# Neurospora crassa mrpl38 – Large ribosomal subunit protein uL14m

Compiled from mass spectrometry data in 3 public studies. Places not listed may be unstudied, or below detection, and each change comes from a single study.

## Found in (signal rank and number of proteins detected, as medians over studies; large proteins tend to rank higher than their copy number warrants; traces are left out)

cultured cells; no. 1700 of 3200 (2 studies, 1300 to 2000)
mycelium; no. 2300 of 3600 (1 study)
conidia; no. 2400 of 3600 (1 study)